Proteome of sorted transitional and mature B cell subsets from mouse spleen (rows 1–483 of 5323)

B cells at different stages of maturation, from transitional to mature subsets such as follicular and marginal zone B cells, were sorted by flow cytometry from mouse spleens. Their whole-cell lysates were analysed by label-free mass spectrometry, and the subsets are combined here into one overview of what resting splenic B cells contain. Resting B cells are small, quiescent cells with a large nucleus and little cytoplasm.

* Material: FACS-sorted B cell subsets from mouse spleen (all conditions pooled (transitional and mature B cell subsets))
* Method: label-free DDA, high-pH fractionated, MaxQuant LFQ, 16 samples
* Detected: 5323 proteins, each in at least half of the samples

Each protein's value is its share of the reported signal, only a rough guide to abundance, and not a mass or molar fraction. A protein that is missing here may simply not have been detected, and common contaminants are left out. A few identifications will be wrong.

* H4c1; 4.8%
* H1-3; 4.2%
* Actb; 3.6%
* H3c1; 3.3%
* Hist1h2af/Hist1h2ap/Hist1h2ao/…; 2%
* H1-5; 1.4%
* H1-2; 1.3%
* H1-4; 0.9%
* Coro1a; 0.87%
* Eef1a1; 0.72%
* Myh9; 0.68%
* Cfl1; 0.63%
* Hnrnpa2b1; 0.61%
* Lmnb1; 0.58%
* Hspa8; 0.49%
* Lcp1; 0.49%
* Hsp90ab1; 0.47%
* Ppia; 0.47%
* Msn; 0.44%
* Atp5f1b; 0.43%
* Hnrnpk; 0.41%
* Hnrnpa3; 0.4%
* H1-1; 0.39%
* Atp5f1a; 0.39%
* Pfn1; 0.39%
* Eef2; 0.37%
* Tkt; 0.36%
* Ncl; 0.36%
* Hmgb2; 0.36%
* Hmgb1; 0.35%
* Hnrnpu; 0.34%
* Hnrnpm; 0.32%
* Cltc; 0.32%
* Mdh2; 0.31%
* Slc25a5; 0.3%
* Pkm; 0.3%
* Iqgap1; 0.3%
* Tpm3; 0.29%
* Flna; 0.29%
* Vim; 0.28%
* Arhgdib; 0.28%
* Chd2; 0.28%
* Cse1l; 0.28%
* Sfpq; 0.27%
* Hnrnpd; 0.27%
* Eno1; 0.26%
* Vcp; 0.25%
* Tln1; 0.25%
* Calr; 0.24%
* Ptpn6; 0.24%
* Irag2; 0.24%
* Hspa5; 0.23%
* Ptma; 0.23%
* Actr3; 0.23%
* Anxa6; 0.23%
* Hsp90b1; 0.23%
* Ddx5; 0.22%
* Rps27a; 0.22%
* Tubb4b/Tubb4a; 0.22%
* Parp1; 0.22%
* Ywhaz; 0.21%
* Sptan1; 0.21%
* Samhd1; 0.21%
* Mdh1; 0.21%
* Ddx39b; 0.2%
* Rnf181; 0.2%, detected in 10 of 16
* Serpinb1a; 0.2%
* Hspd1; 0.2%
* Taldo1; 0.19%
* Pdia3; 0.19%
* Wdr1; 0.19%
* Aldh2; 0.19%
* Prdx1; 0.19%
* Nme1; 0.18%
* Gapdh; 0.18%
* Ahcy; 0.18%
* Rps3; 0.18%
* Tmsb4x; 0.18%
* Hnrnpa1; 0.18%
* Sptbn1; 0.17%
* Gdi2; 0.17%
* Npm1; 0.16%
* Cap1; 0.16%
* Vars1; 0.16%
* Pgk1; 0.16%
* Snrnp200; 0.16%
* Arpc1b; 0.16%
* H2az2/H2az1; 0.16%
* Lbr; 0.16%
* Rcc2; 0.15%
* Ldha; 0.15%
* Prpf8; 0.15%
* Hnrnpa0; 0.15%
* Aco2; 0.15%
* Hnrnpl; 0.15%
* Rps4x; 0.15%
* Hnrnpf; 0.15%
* Ptprc; 0.15%
* Pdia4; 0.14%
* Aldoa; 0.14%
* Rps3a; 0.14%
* Pyhin1/Ifi214; 0.14%
* Numa1; 0.14%
* Uba1; 0.14%
* Esyt1; 0.14%
* Arhgdia; 0.13%
* Cs; 0.13%
* Trim28; 0.13%
* Top2b; 0.13%
* Anp32a; 0.13%
* Tpi1; 0.13%
* Akr1b1; 0.13%
* Ywhae; 0.12%
* Hspe1; 0.12%
* Rbmxl1; 0.12%
* Eftud2; 0.12%
* Rplp0; 0.12%
* Got2; 0.12%
* Srsf1; 0.12%
* Ighm; 0.12%
* Hsp90aa1; 0.12%
* Syk; 0.12%
* Nono; 0.12%
* Hnrnpc; 0.12%
* Mtx2; 0.12%
* Hnrnpul2; 0.12%
* Canx; 0.11%
* Ran; 0.11%
* Hspa4; 0.11%
* Dync1h1; 0.11%
* Rpl6; 0.11%
* Cct8; 0.11%
* Tufm; 0.11%
* Hcls1; 0.11%
* Rps13; 0.11%
* Rps16; 0.11%
* Ddx21; 0.11%
* Cct3; 0.11%
* Nop56; 0.11%
* Cotl1; 0.11%
* Dock2; 0.11%
* Capzb; 0.11%
* Rac2; 0.11%
* Stip1; 0.1%
* Fbl; 0.1%
* Eif4a1; 0.1%
* Dhx15; 0.1%
* Psme1; 0.1%
* Sf3b3; 0.099%
* Rpn1; 0.098%
* Arpc2; 0.097%
* Hspa9; 0.097%
* Rps2; 0.097%
* Dek; 0.097%
* Wdfy4; 0.097%
* Swap70; 0.096%
* Eif5a; 0.096%
* Cbx3; 0.095%
* Rps7; 0.094%
* Cct2; 0.094%
* Park7; 0.093%
* Sf3b1; 0.093%
* Matr3; 0.093%
* Atp2a3; 0.092%
* Actn4; 0.091%
* Eif4a3; 0.091%
* Rpl4; 0.09%
* Arpc4; 0.09%
* Pml; 0.09%
* Hnrnpr; 0.09%
* Plcg2; 0.089%
* Clic1; 0.088%
* Il16; 0.088%
* Eef1g; 0.088%
* Rplp2; 0.087%
* Fermt3; 0.087%
* Rack1; 0.086%
* Lsp1; 0.086%
* Smc1a; 0.086%
* H2-D1; 0.086%
* Actr2; 0.085%
* Rpl3; 0.085%
* Rps11; 0.085%
* Sod1; 0.085%
* Rpsa; 0.084%
* Srsf2; 0.084%
* Khsrp; 0.084%
* Tcp1; 0.084%
* Dars1; 0.084%
* Acsf2; 0.084%
* Rac1/Rac3; 0.083%
* Nop58; 0.083%
* Rps18; 0.083%
* Pabpc1; 0.082%
* Inpp5d; 0.081%
* Cct5; 0.081%
* Ppp2r1a; 0.081%
* Atp5po; 0.081%
* Atic; 0.081%
* P4hb; 0.081%
* Ptbp1; 0.08%
* Cct4; 0.08%
* Hcfc1; 0.079%
* Chd4; 0.079%
* Slc25a3; 0.078%
* Hnrnpab; 0.078%
* Hadha; 0.078%
* Mybbp1a; 0.078%
* Cd74; 0.077%
* Vdac2; 0.077%
* Rbbp4; 0.077%
* Rps9; 0.077%
* Ezr; 0.077%
* Smarca5; 0.076%
* Snx2; 0.076%
* Rps20; 0.076%
* Apex1; 0.076%
* Phb1; 0.076%
* Gsn; 0.076%
* Gnai2; 0.076%
* Tardbp; 0.075%
* Smchd1; 0.075%
* Csk; 0.075%
* Rhoa/Rhoc; 0.075%
* Smc3; 0.075%
* Ppp1ca; 0.075%
* Cand1; 0.075%
* Rps6; 0.074%
* Rpl7; 0.073%
* Tcof1; 0.073%
* Mtco2; 0.073%
* Thrap3; 0.072%
* Tmpo; 0.072%
* H2-Ab1; 0.072%
* Prpf19; 0.072%
* Arpc3; 0.071%
* Ganab; 0.071%
* Cdc42; 0.071%
* Hdgf; 0.07%
* Mndal; 0.07%
* Phb2; 0.07%
* Lta4h; 0.069%
* Cd37; 0.069%
* Glud1; 0.069%
* Serbp1; 0.069%
* Ssb; 0.069%
* Sf3a1; 0.069%
* Rpl10a; 0.068%
* Sarnp; 0.068%
* Nup210; 0.068%
* Rpl17; 0.067%
* Myo1g; 0.067%
* Mthfd1l; 0.067%
* Acin1; 0.066%
* Tpr; 0.066%
* Uggt1; 0.066%
* Arhgef1; 0.066%
* Coro1b; 0.066%
* H2-Aa; 0.066%
* Rbm14; 0.066%
* Snrpd2; 0.065%
* Eif3a; 0.065%
* Atp5pd; 0.065%
* Sf3b2; 0.065%
* Rpl27; 0.065%
* Ogdh; 0.064%
* Fmnl1; 0.063%
* Acly; 0.063%
* Ube2i; 0.063%
* Rps14; 0.063%
* Rpl7a; 0.063%
* Copa; 0.063%
* Kpnb1; 0.062%
* Cct6a; 0.062%
* Acat1; 0.062%
* Cnp; 0.062%
* Ppib; 0.062%
* Gpi; 0.062%
* Snx5; 0.061%
* Rps19; 0.061%
* Cct7; 0.061%
* Ddb1; 0.06%
* Dock8; 0.06%
* Snrpb/Snrpn; 0.06%
* Crip1; 0.06%
* Pa2g4; 0.059%
* Fh; 0.059%
* Xpo1; 0.059%
* Atp2a2; 0.059%
* Hmga1; 0.059%
* Cyrib; 0.059%
* Psma7; 0.059%
* Ddx1; 0.059%
* Dcps; 0.058%
* Dkc1; 0.058%
* Vdac1; 0.057%
* Raly; 0.057%
* Ranbp2; 0.057%
* Rpl14; 0.057%
* Pcbp1; 0.057%
* Pds5a; 0.057%
* Sdha; 0.057%
* Rab11b; 0.056%
* Phgdh; 0.056%
* Ap1b1; 0.056%
* Tapbp; 0.056%
* Pebp1; 0.056%
* Tubb5; 0.055%
* Supt16h; 0.055%
* Tpm4; 0.055%
* Coro7; 0.055%
* Prdx6; 0.055%
* Alyref; 0.055%
* Etfa; 0.055%
* Eprs1; 0.055%
* Elavl1; 0.054%
* Ms4a1; 0.054%
* Ruvbl2; 0.054%
* Gpd1l; 0.054%
* Pgd; 0.054%
* Uba2; 0.054%
* Hadhb; 0.054%
* Rap1b; 0.053%
* Ddx17; 0.053%
* Myo1c; 0.053%
* Stat1; 0.053%
* Rhog; 0.053%
* Ilf3; 0.053%
* Lmnb2; 0.052%
* Ikzf3; 0.052%
* Hnrnpul1; 0.052%
* Psma1; 0.052%
* Itpr3; 0.052%
* Tagln2; 0.052%
* Atp5f1c; 0.052%
* Pfas; 0.052%
* Dld; 0.052%
* Rab7a; 0.052%
* Ube2n; 0.052%
* Dpysl2; 0.051%
* Ephx1; 0.051%
* Capg; 0.051%
* Rpl8; 0.051%
* Cyfip2; 0.05%
* Rpl5; 0.05%
* Ptk2b; 0.05%
* Rpl13; 0.049%
* Dnajc9; 0.049%
* Sun2; 0.049%
* Capza2; 0.049%
* Psma6; 0.049%
* Snd1; 0.049%
* Rps10; 0.049%
* Smarcc2; 0.049%
* Txn; 0.049%
* Usp7; 0.049%
* Pgam1; 0.048%
* Cnn2; 0.048%
* Psmd2; 0.048%
* Aco1; 0.048%
* Ndufs1; 0.048%
* Prdx5; 0.047%
* Prdx2; 0.047%
* Fkbp4; 0.047%
* Ruvbl1; 0.047%
* Hyou1; 0.047%
* Rpl18a; 0.047%
* Dbnl; 0.047%
* Psma4; 0.047%
* Copb1; 0.047%
* Atp5pb; 0.047%
* U2af2; 0.046%
* Gimap4; 0.046%
* Api5; 0.046%
* Rpl34; 0.046%
* Rnh1; 0.046%
* Eif3b; 0.046%
* Syncrip; 0.046%
* Uqcrc1; 0.046%
* Pcbp2; 0.045%
* Adh5; 0.045%
* Cybc1; 0.045%
* Slc25a11; 0.045%
* Supt5h; 0.045%
* Nme2; 0.045%
* Usp5; 0.045%
* Lrpprc; 0.045%
* Top1; 0.045%
* Prps2; 0.045%
* Shmt2; 0.045%
* Etfb; 0.045%
* Rpl23; 0.044%
* Psmd11; 0.044%
* Psmd3; 0.044%
* Rpl26; 0.044%
* Rps25; 0.044%
* Blvrb; 0.044%
* Rps23; 0.044%
* Glyr1; 0.044%
* Mta2; 0.044%
* Stk4; 0.043%
* Ssrp1; 0.043%
* Arhgap25; 0.043%
* Eef1d; 0.043%
* Gnb2; 0.043%
* Rpl23a; 0.043%
* Esd; 0.043%
* Arhgap45; 0.043%
* Nap1l1; 0.043%
* Cox6c; 0.043%
* Bank1; 0.042%
* Acadl; 0.042%
* Rpl10/Rpl10l; 0.042%
* Raver1; 0.042%
* Mecp2; 0.042%
* Pak2; 0.042%
* Rpl11; 0.042%
* Srsf3; 0.042%
* Pnp; 0.042%
* Ehd1; 0.041%
* Eml4; 0.041%
* Nsf; 0.041%
* Srrt; 0.041%
* Rpl21; 0.041%
* Nudt21; 0.041%
* Impa1; 0.041%
* Naca; 0.041%
* Zc3h7b; 0.041%
* Twf2; 0.041%
* Anp32b; 0.041%
* Smarca4; 0.041%
* Psmd1; 0.041%
* Elmo1; 0.041%
* Cmpk1; 0.041%
* Rpl22; 0.041%
* Eif2s3x; 0.04%
* Cad; 0.04%
* Mthfd1; 0.04%
* Baz1b; 0.04%
* Rps12; 0.04%
* Gpx1; 0.04%
* Psip1; 0.04%
* Cycs; 0.04%
* Nsfl1c; 0.04%
* St13; 0.04%
* Acaa2; 0.04%
* Cdc5l; 0.04%
* Set; 0.04%
* Sp110; 0.04%
* Rpn2; 0.04%
* Smarcc1; 0.04%
* Akap12; 0.04%, detected in 15 of 16
* Psme2; 0.039%
* Slc25a12; 0.039%
* Psmb10; 0.039%
* Ubtf; 0.039%
* Prep; 0.039%
* Rab5c; 0.039%
* Rtcb; 0.039%
* Ddx3x/D1Pas1; 0.039%
* Snrpd3; 0.039%
* Bcap31; 0.039%
* Rpl30; 0.039%
* Cd22; 0.038%
* Dpp3; 0.038%
* Polr2a; 0.038%
* Tpt1; 0.038%
* Mcm3; 0.038%
* Psma3; 0.038%
* Cat; 0.038%
* Aldh9a1; 0.038%
* Hdac1; 0.038%
* Capn1; 0.038%
* Cd180; 0.038%
* Sub1; 0.038%
* Nckap1l; 0.037%
* Vapa; 0.037%
* Cox4i1; 0.037%
* Sfn; 0.037%
* Tsn; 0.037%
* Sart3; 0.037%
* Arhgap17; 0.037%
* H2-K1; 0.037%

Core histones and linker histone H1 variants lead the list, as expected for small quiescent lymphocytes with a high ratio of nucleus to cytoplasm. Leukocyte proteins rank high, including coronin-1A, plastin-2, the phosphatase SHP-1 (Ptpn6) and Irag2 (LRMP), alongside the usual cytoskeletal, translation and RNA-binding proteins.